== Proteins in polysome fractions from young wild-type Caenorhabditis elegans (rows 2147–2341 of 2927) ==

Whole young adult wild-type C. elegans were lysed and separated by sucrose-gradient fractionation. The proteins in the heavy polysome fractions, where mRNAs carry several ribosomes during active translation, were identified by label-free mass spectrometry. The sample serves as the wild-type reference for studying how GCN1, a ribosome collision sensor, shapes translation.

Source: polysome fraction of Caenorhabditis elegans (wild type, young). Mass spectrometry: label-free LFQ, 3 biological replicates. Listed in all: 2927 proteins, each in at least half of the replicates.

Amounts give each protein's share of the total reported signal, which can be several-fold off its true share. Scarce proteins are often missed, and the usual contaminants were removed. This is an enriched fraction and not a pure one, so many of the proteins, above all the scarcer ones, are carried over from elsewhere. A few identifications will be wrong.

2147. got-2.1 – Aspartate aminotransferase	15 ppm
2148. pfkb-1.1 – 6-phosphofructo-2-kinase domain-containing protein	15 ppm
2149. tiar-2 – RRM domain-containing protein	15 ppm
2150. oxy-5 – Uncharacterized protein	15 ppm
2151. npp-21 – TPR_MLP1_2 domain-containing protein	15 ppm
2152. elpc-3 – Elongator complex protein 3	15 ppm
2153. sut-2 – Zinc finger CCCH domain-containing protein 14	15 ppm
2154. dgn-1 – Dystroglycan 1	15 ppm
2155. ascc-1 – K Homology domain-containing protein	15 ppm
2156. vha-7 – V-type proton ATPase 116 kDa subunit a 4	15 ppm
2157. phf-5 – PHD finger-like domain-containing protein 5A	15 ppm
2158. sup-36 – SUPpressor	15 ppm
2159. cpr-9 – Peptidase C1A papain C-terminal domain-containing protein	15 ppm
2160. allo-1 – Allophagy receptor allo-1	15 ppm
2161. CELE_ZK546.4 – Energy transducer TonB	15 ppm
2162. CELE_F55A12.2 – Transmembrane protein	15 ppm
2163. CELE_K09F6.3 – WSN domain-containing protein	15 ppm
2164. arx-5 – Probable actin-related protein 2/3 complex subunit 3	15 ppm
2165. ndg-4 – Nose resistant-to-fluoxetine protein N-terminal domain-containing protein	15 ppm
2166. rad-8 – Reticulon-4-interacting protein 1, mitochondrial	15 ppm
2167. tag-196 – Cathepsin F	15 ppm
2168. txdc-9 – Thioredoxin domain-containing protein 9	15 ppm
2169. skr-3 – Skp1-related protein	15 ppm
2170. CELE_F01F1.2 – COX assembly mitochondrial protein	15 ppm
2171. O61217 – Purine nucleoside phosphorylase	15 ppm
2172. dlg-1 – Disks large homolog 1	15 ppm
2173. CELE_F35D11.4 – CYTH domain-containing protein	15 ppm, found in 2 of 3
2174. ath-1 – palmitoyl-protein hydrolase	15 ppm
2175. mrpl-23 – Large ribosomal subunit protein uL23m	15 ppm, found in 2 of 3
2176. let-268 – Multifunctional procollagen lysine hydroxylase and glycosyltransferase	15 ppm
2177. CELE_Y4C6B.7 – Activin_recp domain-containing protein	15 ppm, found in 2 of 3
2178. clp-4 – Calpain clp-4	15 ppm
2179. CELE_F21D5.3 – Multicopper oxidase	15 ppm
2180. cyk-1 – WAPL domain-containing protein	15 ppm
2181. ptr-24 – SSD domain-containing protein	15 ppm, found in 2 of 3
2182. CELE_F42A10.5 – Protein CDV3 homolog	15 ppm
2183. glrx-22 – Glutaredoxin domain-containing protein	15 ppm
2184. ran-3 – Regulator of chromosome condensation	15 ppm
2185. CELE_K08C9.2 – DUF1176 domain-containing protein	15 ppm
2186. CELE_Y42H9AR.1 – PDZ GRASP-type domain-containing protein	15 ppm
2187. atg-9 – Autophagy-related protein 9	15 ppm
2188. C05D2.8 – DUF3598 domain-containing protein	15 ppm
2189. ctr-9 – RNA polymerase-associated protein CTR9	15 ppm
2190. drh-3 – Helicase ATP-binding domain-containing protein	15 ppm
2191. cah-5 – Putative carbonic anhydrase 5	14 ppm
2192. CELE_Y48E1C.4 – SnoaL-like domain-containing protein	14 ppm
2193. C17C3.1 – Palmitoyl-CoA hydrolase	14 ppm
2194. CELE_R13H4.2 – Uncharacterized protein	14 ppm
2195. trxr-1 – Thioredoxin reductase 1	14 ppm
2196. CELE_Y54H5A.2 – Protein HGH1 homolog	14 ppm
2197. Y48A6B.9 – Enoyl-[acyl-carrier-protein] reductase, mitochondrial	14 ppm
2198. pabp-2 – RRM domain-containing protein	14 ppm
2199. spp-15 – Saposin B-type domain-containing protein	14 ppm, found in 2 of 3
2200. mppa-1 – Mitochondrial-processing peptidase subunit alpha	14 ppm
2201. CELE_Y41E3.7 – Golgi resident protein GCP60	14 ppm
2202. dnc-2 – Probable dynactin subunit 2	14 ppm
2203. C27H6.8 – MYG1 protein C27H6.8	14 ppm
2204. CELE_R186.8 – 39S ribosomal protein L33, mitochondrial	14 ppm
2205. gst-13 – glutathione transferase	14 ppm
2206. dyrb-1 – Dynein light chain roadblock	14 ppm
2207. msi-1 – RNA-binding protein Musashi homolog 1	14 ppm
2208. rpb-3 – DNA-directed RNA polymerase RpoA/D/Rpb3-type domain-containing protein	14 ppm
2209. ule-2 – Uterine Lumin Expressed/locailized	14 ppm
2210. nspg-10 – Secreted protein	14 ppm
2211. ugt-23 – UDP-glucuronosyltransferase	14 ppm
2212. sds-22 – Protein phosphatase 1 regulatory subunit SDS22 homolog	14 ppm
2213. chdh-1 – Glucose-methanol-choline oxidoreductase N-terminal domain-containing protein	14 ppm
2214. npl-4.1/npl-4.2 – Nuclear protein localization protein 4 homolog 1	14 ppm, found in 2 of 3
2215. CELE_T20B3.1 – Choline/carnitine acyltransferase domain-containing protein	14 ppm
2216. snx-6 – PX domain-containing protein	14 ppm
2217. tost-1 – Protein tost-1	14 ppm
2218. dcap-1 – mRNA-decapping enzyme 1	14 ppm, found in 2 of 3
2219. ythc-2 – Probable ATP-dependent RNA helicase spindle-E	14 ppm
2220. csn-5 – COP9 signalosome complex subunit 5	14 ppm
2221. ate-1 – Arginyl-tRNA--protein transferase 1	14 ppm
2222. lin-33 – Ras-associating domain-containing protein	14 ppm
2223. CELE_Y41E3.1 – Sulfatase domain-containing protein	14 ppm
2224. C23G10.2 – RutC family protein C23G10.2	14 ppm
2225. ergi-2 – Endoplasmic reticulum-Golgi intermediate compartment protein 2	14 ppm
2226. CELE_Y49E10.29 – Prion-like-(Q/N-rich)-domain-bearing protein	14 ppm
2227. let-858 – Pre-mRNA-splicing factor CWC22 homolog	14 ppm
2228. cec-4 – Chromo domain-containing protein cec-4	14 ppm
2229. prp-21 – Pre-RNA processing 21	14 ppm
2230. drr-2 – RRM domain-containing protein	14 ppm, found in 2 of 3
2231. F08B12.4 – Uncharacterized protein F08B12.4	14 ppm
2232. CELE_F35E12.10 – CUB-like domain-containing protein	14 ppm
2233. CELE_Y39G8B.1 – NADP-dependent oxidoreductase domain-containing protein	14 ppm
2234. col-73 – Nematode cuticle collagen N-terminal domain-containing protein	14 ppm, found in 2 of 3
2235. hsr-9 – Protein hsr-9	14 ppm
2236. endu-1 – Endoribonuclease endu-1	14 ppm, found in 2 of 3
2237. inx-2 – Innexin-2	14 ppm
2238. clh-6 – Chloride channel protein	14 ppm
2239. sun-1 – Sun domain-containing protein 1	14 ppm
2240. CELE_Y39A3CL.4 – TLDc domain-containing protein	14 ppm
2241. qdpr-1 – Dihydropteridine reductase	14 ppm
2242. dhs-22 – DeHydrogenases, Short chain	14 ppm
2243. W09H1.5 – Enoyl-[acyl-carrier-protein] reductase, mitochondrial	14 ppm
2244. ain-2 – ALG-1	14 ppm
2245. CELE_F48E8.4 – MRH domain-containing protein	13 ppm
2246. cox-11 – Cytochrome c oxidase assembly protein COX11, mitochondrial	13 ppm
2247. CELE_T07D3.9 – HotDog ACOT-type domain-containing protein	13 ppm
2248. ubxn-6 – UBX domain-containing protein 6	13 ppm
2249. pbo-1 – EF-hand domain-containing protein	13 ppm
2250. rpia-1 – Probable-ribose 5-phosphate isomerase	13 ppm
2251. vha-4 – V-type proton ATPase 21 kDa proteolipid subunit c''	13 ppm, found in 2 of 3
2252. xpo-2 – Exportin-2	13 ppm
2253. akt-1 – Serine/threonine-protein kinase akt-1	13 ppm
2254. npp-1 – Nucleoporin Nup54 alpha-helical domain-containing protein	13 ppm
2255. pbs-1 – Proteasome subunit beta type	13 ppm
2256. glrx-10 – Glutaredoxin-1	13 ppm, found in 2 of 3
2257. alh-10 – Aldehyde dehydrogenase domain-containing protein	13 ppm
2258. ttx-7 – Inositol monophosphatase ttx-7	13 ppm
2259. aprt-1 – Adenine phosphoribosyltransferase	13 ppm
2260. copz-1 – Probable coatomer subunit zeta	13 ppm
2261. aak-2 – 5'-AMP-activated protein kinase catalytic subunit alpha-2	13 ppm
2262. CELE_Y54G9A.5 – BgtE	13 ppm
2263. npp-23 – WD_REPEATS_REGION domain-containing protein	13 ppm
2264. C08F8.2 – ATP-dependent RNA helicase SUV3 homolog, mitochondrial	13 ppm
2265. imb-1 – Importin N-terminal domain-containing protein	13 ppm
2266. CELE_F08F1.4 – C6 domain-containing protein	13 ppm
2267. ZK370.4 – Patatin-like phospholipase domain-containing protein ZK370.4	13 ppm
2268. mrg-1 – Mortality factor related protein 1	13 ppm
2269. txdc-15 – Thioredoxin domain-containing protein	13 ppm
2270. eif-2bdelta – Translation initiation factor eIF2B subunit delta	13 ppm
2271. T26G10.1 – Putative ATP-dependent RNA helicase T26G10.1	13 ppm
2272. snf-5 – Sodium-dependent transporter snf-5	13 ppm
2273. cpn-4 – Calponin-homology (CH) domain-containing protein	13 ppm
2274. B0001.4 – Probable uridine-cytidine kinase	13 ppm
2275. inx-3 – Innexin-3	13 ppm
2276. cogc-4 – Conserved oligomeric Golgi complex subunit 4	13 ppm
2277. sap-49 – Splicing factor 3B subunit 4	13 ppm
2278. CELE_F22B5.4 – Mitochondrial cytochrome c oxidase subunit VIa	13 ppm
2279. ekl-1 – Tudor domain-containing protein	13 ppm
2280. csn-1 – COP9 signalosome complex subunit 1	13 ppm
2281. ttr-14 – Transthyretin-like family protein	13 ppm
2282. cyn-15 – peptidylprolyl isomerase	13 ppm
2283. laat-1 – Lysosomal amino acid transporter 1	13 ppm
2284. ZK673.2 – Probable adenylate kinase isoenzyme ZK673.2	13 ppm
2285. cku-70 – Ku domain-containing protein	13 ppm
2286. tni-3 – Troponin I 3	13 ppm
2287. ncl-1 – B-box type zinc finger protein ncl-1	13 ppm
2288. pgap-1 – GPI inositol-deacylase	13 ppm
2289. lin-13 – Zinc finger protein lin-13	13 ppm
2290. Y39B6A.34 – COA8 family protein Y39B6A.34, mitochondrial	13 ppm
2291. hex-2 – beta-N-acetylhexosaminidase	13 ppm
2292. cle-1 – CLE-1C protein	13 ppm
2293. sbp-1 – Sterol regulatory element binding protein sbp-1	13 ppm
2294. bcs-1 – Mitochondrial chaperone BCS1	13 ppm
2295. F42H10.2 – Uncharacterized protein F42H10.2	13 ppm
2296. acp-1 – Putative acid phosphatase 1	13 ppm
2297. sft-1 – SURF1-like protein	13 ppm
2298. T20B12.7 – Anamorsin homolog	13 ppm
2299. ppw-2 – Piwi-like protein	13 ppm
2300. nos-3 – Nanos-type domain-containing protein	13 ppm
2301. rpb-4 – RNA polymerase Rpb4/RPC9 core domain-containing protein	13 ppm
2302. C38C10.2 – Uncharacterized transporter slc-17.2	13 ppm, found in 2 of 3
2303. txt-6 – Transcellular chaperone signaling (X)cross tissue	13 ppm
2304. ZK795.3 – Brix domain-containing protein ZK795.3	13 ppm
2305. C01B10.3 – Endonuclease/exonuclease/phosphatase family protein	13 ppm
2306. lbp-5 – Fatty acid-binding protein homolog 5	13 ppm
2307. ivns-1 – BTB domain-containing protein	13 ppm
2308. mfsc-1 – Major facilitator superfamily (MFS) profile domain-containing protein	13 ppm
2309. rcs-1 – RING-type domain-containing protein	13 ppm
2310. thoc-2 – THO complex subunit 2	13 ppm
2311. CELE_M02H5.8 – GTP cyclohydrolase	12 ppm
2312. CELE_F44E2.10 – Malectin domain-containing protein	12 ppm
2313. CELE_M162.7 – Domain of unknown function WSN domain-containing protein	12 ppm
2314. CELE_F53H1.4 – PHD-type domain-containing protein	12 ppm
2315. F40F8.1 – UMP-CMP kinase 2	12 ppm
2316. CELE_H20J04.9 – Methyltransferase domain-containing protein	12 ppm
2317. cyp-33c8 – CYtochrome P450 family	12 ppm
2318. aqp-8 – Aquaporin-9	12 ppm
2319. slc-36.2 – Amino acid transporter transmembrane domain-containing protein	12 ppm, found in 2 of 3
2320. srlf-31 – SXP/RAL-2 family protein Ani s 5-like cation-binding domain-containing protein	12 ppm, found in 2 of 3
2321. B0513.4 – Transposase	12 ppm, found in 2 of 3
2322. imp-3 – IntraMembrane Protease (IMPAS) family	12 ppm
2323. rml-4 – dTDP-D-glucose 4,6-dehydratase	12 ppm
2324. CELE_F53C11.1 – CUB_2 domain-containing protein	12 ppm
2325. ned-8 – Ubiquitin-like protein NEDD8	12 ppm
2326. ttr-45 – Transthyretin-like family protein	12 ppm, found in 2 of 3
2327. CELE_F49C12.9 – UBA domain-containing protein	12 ppm
2328. tbh-1 – Tyramine beta-hydroxylase	12 ppm
2329. C15H9.4 – Transmembrane and coiled-coil domains protein 2	12 ppm
2330. F33D4.4 – Putative sphingolipid delta(4)-desaturase	12 ppm, found in 2 of 3
2331. dis-3 – Probable exosome complex exonuclease RRP44	12 ppm, found in 2 of 3
2332. ttr-17 – Transthyretin-like family protein	12 ppm
2333. CELE_F25B4.7 – ADP/ATP translocase	12 ppm
2334. npp-11 – Nsp1_C domain-containing protein	12 ppm
2335. CELE_F36H12.5 – Lipoprotein	12 ppm
2336. CELE_H43I07.1 – OPA3-like protein	12 ppm
2337. dod-23 – Downstream Of DAF-16 (Regulated by DAF-16)	12 ppm
2338. sna-3 – NADAR domain-containing protein	12 ppm
2339. lsm-4 – Probable U6 snRNA-associated Sm-like protein LSm4	12 ppm
2340. R151.8A – R151.8A protein	12 ppm
2341. elpc-2 – Elongator complex protein 2	12 ppm